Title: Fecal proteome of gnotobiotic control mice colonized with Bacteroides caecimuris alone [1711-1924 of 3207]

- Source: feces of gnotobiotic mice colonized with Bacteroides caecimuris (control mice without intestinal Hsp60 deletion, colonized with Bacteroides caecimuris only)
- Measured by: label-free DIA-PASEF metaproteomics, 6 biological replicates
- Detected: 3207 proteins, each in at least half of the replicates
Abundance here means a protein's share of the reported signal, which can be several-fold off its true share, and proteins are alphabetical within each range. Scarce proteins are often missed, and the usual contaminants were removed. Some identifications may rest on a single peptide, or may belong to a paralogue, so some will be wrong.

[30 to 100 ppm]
Gene,Protein name,Organism
A4V03_00155,Transcriptional regulator,Bacteroides caecimuris
A4V03_00365,Antitoxin,Bacteroides caecimuris
A4V03_00450,histidine kinase,Bacteroides caecimuris
A4V03_00485,Beta-glucanase,Bacteroides caecimuris
A4V03_00685,Acyltransferase,Bacteroides caecimuris
A4V03_00690,NigD-like C-terminal beta sandwich domain-containing protein,Bacteroides caecimuris
A4V03_01180,ABC transporter ATP-binding protein,Bacteroides caecimuris
A4V03_01465,Iron-sulfur cluster carrier protein,Bacteroides caecimuris
A4V03_01495,Uncharacterized protein,Bacteroides caecimuris
A4V03_01510,Uncharacterized protein,Bacteroides caecimuris
A4V03_01595,Nucleotide modification associated domain-containing protein,Bacteroides caecimuris
A4V03_01635,Aminotransferase,Bacteroides caecimuris
A4V03_01670,Chloride channel protein,Bacteroides caecimuris
A4V03_01910,Chromosome partitioning protein ParB,Bacteroides caecimuris
A4V03_01925,Lipid-A-disaccharide synthase,Bacteroides caecimuris
A4V03_01990,HYDIN/VesB/CFA65-like Ig-like domain-containing protein,Bacteroides caecimuris
A4V03_02155,histidine kinase,Bacteroides caecimuris
A4V03_03020,Uncharacterized protein,Bacteroides caecimuris
A4V03_03065,DNA helicase,Bacteroides caecimuris
A4V03_03225,DUF4831 domain-containing protein,Bacteroides caecimuris
A4V03_03965,GNAT family N-acetyltransferase,Bacteroides caecimuris
A4V03_04015,Cell filamentation protein Fic,Bacteroides caecimuris
A4V03_04045,Type I restriction enzyme endonuclease subunit,Bacteroides caecimuris
A4V03_04050,Alcohol dehydrogenase,Bacteroides caecimuris
A4V03_04125,Uncharacterized protein,Bacteroides caecimuris
A4V03_04275,Outer membrane protein beta-barrel domain-containing protein,Bacteroides caecimuris
A4V03_04640,Uncharacterized protein,Bacteroides caecimuris
A4V03_05385,L-serine dehydratase,Bacteroides caecimuris
A4V03_05825,Transposase IS66 central domain-containing protein,Bacteroides caecimuris
A4V03_05885,AAA family ATPase,Bacteroides caecimuris
A4V03_06280,Dolichyl-phosphate beta-D-mannosyltransferase,Bacteroides caecimuris
A4V03_06310,YgiQ family radical SAM protein,Bacteroides caecimuris
A4V03_06325,Xanthan lyase,Bacteroides caecimuris
A4V03_06745,DUF3352 domain-containing protein,Bacteroides caecimuris
A4V03_07100,Carboxypeptidase-like regulatory domain-containing protein,Bacteroides caecimuris
A4V03_07175,Uncharacterized protein,Bacteroides caecimuris
A4V03_07270,Transposase,Bacteroides caecimuris
A4V03_08140,DNA 3'-5' helicase,Bacteroides caecimuris
A4V03_08340,Aerotolerance regulator BatA,Bacteroides caecimuris
A4V03_08345,VWFA domain-containing protein,Bacteroides caecimuris
A4V03_08405,Patatin,Bacteroides caecimuris
A4V03_08650,Phosphoserine phosphatase,Bacteroides caecimuris
A4V03_08655,ATP-dependent RNA helicase,Bacteroides caecimuris
A4V03_08665,UDP-glucose 6-dehydrogenase,Bacteroides caecimuris
A4V03_09300,Long-chain fatty acid--CoA ligase,Bacteroides caecimuris
A4V03_09420,6-bladed beta-propeller,Bacteroides caecimuris
A4V03_10065,Peptidase M23,Bacteroides caecimuris
A4V03_10115,Threonyl/alanyl tRNA synthetase SAD domain-containing protein,Bacteroides caecimuris
A4V03_10120,Addiction module toxin RelE,Bacteroides caecimuris
A4V03_10225,Aminodeoxychorismate/anthranilate synthase component II,Bacteroides caecimuris
A4V03_10285,Transporter,Bacteroides caecimuris
A4V03_10305,Transcriptional regulator,Bacteroides caecimuris
A4V03_10485,DNA alkylation repair protein,Bacteroides caecimuris
A4V03_10715,Formate acetyltransferase,Bacteroides caecimuris
A4V03_10820,Peptidase,Bacteroides caecimuris
A4V03_10850,NAD(P)H nitroreductase,Bacteroides caecimuris
A4V03_10885,Pyridoxal phosphate homeostasis protein,Bacteroides caecimuris
A4V03_10925,Glycosyl transferase,Bacteroides caecimuris
A4V03_10970,Undecaprenyl-phosphate glucose phosphotransferase,Bacteroides caecimuris
A4V03_10975,Chain-length determining protein,Bacteroides caecimuris
A4V03_11430,Histidinol-phosphatase,Bacteroides caecimuris
A4V03_11865,Pilus assembly protein HicB,Bacteroides caecimuris
A4V03_12520,dTDP-4-dehydrorhamnose reductase,Bacteroides caecimuris
A4V03_12590,AAA family ATPase,Bacteroides caecimuris
A4V03_12775,Hydrogenase,Bacteroides caecimuris
A4V03_12810,Uncharacterized protein,Bacteroides caecimuris
A4V03_13340,rRNA cytosine-C5-methyltransferase,Bacteroides caecimuris
A4V03_13380,Peptidase M64,Bacteroides caecimuris
A4V03_13730,Multidrug export protein MepA,Bacteroides caecimuris
A4V03_14015,Aminopeptidase,Bacteroides caecimuris
A4V03_14175,RagB/SusD family nutrient uptake outer membrane protein,Bacteroides caecimuris
A4V03_14250,Acriflavin resistance protein,Bacteroides caecimuris
A4V03_14355,Uncharacterized protein,Bacteroides caecimuris
A4V03_14710,SusC/RagA family TonB-linked outer membrane protein,Bacteroides caecimuris
A4V03_14930,Glycoside hydrolase family 97 protein,Bacteroides caecimuris
A4V03_14970,SusC/RagA family protein,Bacteroides caecimuris
A4V03_14995,Fimbrillin family protein,Bacteroides caecimuris
A4V03_15600,Type I restriction enzyme endonuclease subunit,Bacteroides caecimuris
A4V03_15885,Uncharacterized protein,Bacteroides caecimuris
A4V03_16460,Gamma carbonic anhydrase family protein,Bacteroides caecimuris
A4V03_16480,Hydrolase,Bacteroides caecimuris
A4V03_16585,DUF1016 family protein,Bacteroides caecimuris
A4V03_17550,Glycosyl hydrolase,Bacteroides caecimuris
A4V03_17610,CoA ligase,Bacteroides caecimuris
A4V03_17760,DNA topoisomerase (ATP-hydrolyzing),Bacteroides caecimuris
A4V03_17845,AAA family ATPase,Bacteroides caecimuris
A4V03_17850,DNA protecting protein DprA,Bacteroides caecimuris
A4V03_17955,DUF5116 domain-containing protein,Bacteroides caecimuris
A4V03_17965,SusC/RagA family TonB-linked outer membrane protein,Bacteroides caecimuris
A4V03_17970,DUF6377 domain-containing protein,Bacteroides caecimuris
A4V03_18035,SusC/RagA family TonB-linked outer membrane protein,Bacteroides caecimuris
A4V03_18160,YitT family protein,Bacteroides caecimuris
A4V03_18480,Hydrolase TatD,Bacteroides caecimuris
A4V03_18505,DUF4861 domain-containing protein,Bacteroides caecimuris
A4V03_18825,AAA family ATPase,Bacteroides caecimuris
A4V03_19100,SbsA Ig-like domain-containing protein,Bacteroides caecimuris
A4V03_19120,Arylsulfatase,Bacteroides caecimuris
A4V03_19150,Uncharacterized protein,Bacteroides caecimuris
A4V03_19165,Uncharacterized protein,Bacteroides caecimuris
A4V03_19215,ADP-heptose--LPS heptosyltransferase II,Bacteroides caecimuris
A4V03_19740,SusC/RagA family protein,Bacteroides caecimuris
A4V03_19780,SusC/RagA family TonB-linked outer membrane protein,Bacteroides caecimuris
A4V03_19830,Glutaminase,Bacteroides caecimuris
A4V03_19995,Glutaminase,Bacteroides caecimuris
A4V03_20005,Acetylornithine deacetylase,Bacteroides caecimuris
A4V03_20105,Transcriptional regulator,Bacteroides caecimuris
Abat,"4-aminobutyrate aminotransferase, mitochondrial",Mus musculus
Acaa2,"3-ketoacyl-CoA thiolase, mitochondrial",Mus musculus
Acads,"Short-chain specific acyl-CoA dehydrogenase, mitochondrial",Mus musculus
Acadvl,"Very long-chain specific acyl-CoA dehydrogenase, mitochondrial",Mus musculus
Acy3,N-acyl-aromatic-L-amino acid amidohydrolase (carboxylate-forming),Mus musculus
Adgrg7,Adhesion G-protein coupled receptor G7,Mus musculus
Adh1,Alcohol dehydrogenase 1,Mus musculus
Akr1b1,Aldo-keto reductase family 1 member B1,Mus musculus
Aldh1l1,Cytosolic 10-formyltetrahydrofolate dehydrogenase,Mus musculus
Aldob,Fructose-bisphosphate aldolase B,Mus musculus
Ankle2,Ankyrin repeat and LEM domain-containing protein 2,Mus musculus
apt,Adenine phosphoribosyltransferase,Bacteroides caecimuris
argR,Arginine repressor,Bacteroides caecimuris
aroK,Shikimate kinase,Bacteroides caecimuris
Atp12a,Potassium-transporting ATPase alpha chain 2,Mus musculus
Atp5f1b,"ATP synthase F(1) complex catalytic subunit beta, mitochondrial",Mus musculus
atpG,ATP synthase gamma chain,Bacteroides caecimuris
Cd59b,CD59B glycoprotein,Mus musculus
Cdc42/Rac1,Cell division control protein 42 homolog,Mus musculus
Ces1f,Carboxylesterase 1F,Mus musculus
Clasp2,CLIP-associating protein 2,Mus musculus
Cox5a,"Cytochrome c oxidase subunit 5A, mitochondrial",Mus musculus
Crot,Peroxisomal carnitine O-octanoyltransferase,Mus musculus
cysQ,"3'(2'),5'-bisphosphate nucleotidase CysQ",Bacteroides caecimuris
Defa26,Alpha-defensin 26,Mus musculus
Dlat,"Dihydrolipoyllysine-residue acetyltransferase component of pyruvate dehydrogenase complex, mitochondrial",Mus musculus
Eif4a3,Eukaryotic initiation factor 4A-III,Mus musculus
Eno1,Alpha-enolase,Mus musculus
Eps8,Epidermal growth factor receptor kinase substrate 8,Mus musculus
Eps8l3,Epidermal growth factor receptor kinase substrate 8-like protein 3,Mus musculus
fmt,Methionyl-tRNA formyltransferase,Bacteroides caecimuris
Gba1,Lysosomal acid glucosylceramidase,Mus musculus
Grhpr,Glyoxylate reductase/hydroxypyruvate reductase,Mus musculus
Hao2,2-Hydroxyacid oxidase 2,Mus musculus
Hk1,Hexokinase-1,Mus musculus
Hmgcs2,"Hydroxymethylglutaryl-CoA synthase, mitochondrial",Mus musculus
Hsf4,Heat shock factor protein 4,Mus musculus
Impa1,Inositol monophosphatase 1,Mus musculus
ispF,"2-C-methyl-D-erythritol 2,4-cyclodiphosphate synthase",Bacteroides caecimuris
Lgals3,Galectin-3,Mus musculus
lptC,LPS export ABC transporter periplasmic protein LptC,Bacteroides caecimuris
Lrp1,Prolow-density lipoprotein receptor-related protein 1,Mus musculus
Malrd1,MAM and LDL-receptor class A domain-containing protein 1,Mus musculus
Maob,Amine oxidase [flavin-containing] B,Mus musculus
mazG,Nucleoside triphosphate pyrophosphohydrolase,Bacteroides caecimuris
Mbd1,Methyl-CpG-binding domain protein 1,Mus musculus
meaB,ATPase/protein kinase,Bacteroides caecimuris
Mgrn1,E3 ubiquitin-protein ligase MGRN1,Mus musculus
mgsA,Methylglyoxal synthase,Bacteroides caecimuris
mraZ,Transcriptional regulator MraZ,Bacteroides caecimuris
Ms4a10,Membrane-spanning 4-domains subfamily A member 10,Mus musculus
Mt-Cyb,Cytochrome b,Mus musculus
murF,UDP-N-acetylmuramoyl-tripeptide--D-alanyl-D-alanine ligase,Bacteroides caecimuris
mutL,DNA mismatch repair protein MutL,Bacteroides caecimuris
Myo1d,Unconventional myosin-Id,Mus musculus
nagB,Glucosamine-6-phosphate deaminase,Bacteroides caecimuris
nnrE,Bifunctional NAD(P)H-hydrate repair enzyme,Bacteroides caecimuris
Nt5e,5'-nucleotidase,Mus musculus
Ogdh,2-oxoglutarate dehydrogenase complex component E1,Mus musculus
P03976,Ig kappa chain V-II region 17S29.1,Mus musculus
P04940,Ig kappa chain V-VI region NQ2-17.4.1,Mus musculus
Pdhb,"Pyruvate dehydrogenase E1 component subunit beta, mitochondrial",Mus musculus
Pdia3,Protein disulfide-isomerase A3,Mus musculus
Pgk1,Phosphoglycerate kinase 1,Mus musculus
Pklr,Pyruvate kinase PKLR,Mus musculus
Pld3,5'-3' exonuclease PLD3,Mus musculus
Pm20d1,N-fatty-acyl-amino acid synthase/hydrolase PM20D1,Mus musculus
polA,DNA polymerase I,Bacteroides caecimuris
Pon3,Serum paraoxonase/lactonase 3,Mus musculus
Prdx3,"Thioredoxin-dependent peroxide reductase, mitochondrial",Mus musculus
prmA,Ribosomal protein L11 methyltransferase,Bacteroides caecimuris
Prom1,Prominin-1,Mus musculus
Psma5,Proteasome subunit alpha type-5,Mus musculus
Psmb1,Proteasome subunit beta type-1,Mus musculus
Psmb2,Proteasome subunit beta type-2,Mus musculus
Psmb3,Proteasome subunit beta type-3,Mus musculus
queF,NADPH-dependent 7-cyano-7-deazaguanine reductase,Bacteroides caecimuris
Rab8a/Rab8b/Rab3a,Ras-related protein Rab-8A,Mus musculus
Rbm17,Splicing factor 45,Mus musculus
recF,DNA replication and repair protein RecF,Bacteroides caecimuris
recJ,Single-stranded-DNA-specific exonuclease RecJ,Bacteroides caecimuris
rnfD,Ion-translocating oxidoreductase complex subunit D,Bacteroides caecimuris
Rpl15,Large ribosomal subunit protein eL15,Mus musculus
Rpl23a,Large ribosomal subunit protein uL23,Mus musculus
Rpl26,Large ribosomal subunit protein uL24,Mus musculus
rpmG,Large ribosomal subunit protein bL33,Bacteroides caecimuris
Rps13,Small ribosomal subunit protein uS15,Mus musculus
rsfS,Ribosomal silencing factor RsfS,Bacteroides caecimuris
rsgA,Small ribosomal subunit biogenesis GTPase RsgA,Bacteroides caecimuris
Ryr2,Ryanodine receptor 2,Mus musculus
Scrib,Protein scribble homolog,Mus musculus
Sdha,"Succinate dehydrogenase [ubiquinone] flavoprotein subunit, mitochondrial",Mus musculus
Serpini1,Neuroserpin,Mus musculus
Slc37a2,Glucose-6-phosphate exchanger SLC37A2,Mus musculus
Slc6a20a,Sodium- and chloride-dependent transporter XTRP3A,Mus musculus
Smc4,Structural maintenance of chromosomes protein 4,Mus musculus
Smim24,Small integral membrane protein 24,Mus musculus
Sub1,Activated RNA polymerase II transcriptional coactivator p15,Mus musculus
Szrd1,SUZ RNA-binding domain-containing,Mus musculus
tatC,Sec-independent protein translocase protein TatC,Bacteroides caecimuris
Tcp11l2,T-complex protein 11-like protein 2,Mus musculus
Tle2,Transducin-like enhancer protein 2,Mus musculus
Tmprss13,Transmembrane protease serine 13,Mus musculus
trpD,Anthranilate phosphoribosyltransferase,Bacteroides caecimuris
Uqcrc1,"Cytochrome b-c1 complex subunit 1, mitochondrial",Mus musculus
Wdr5,WD repeat-containing protein 5,Mus musculus
Ywhaz,14-3-3 protein zeta/delta,Mus musculus
Zzef1,Zinc finger ZZ-type and EF-hand domain-containing protein 1,Mus musculus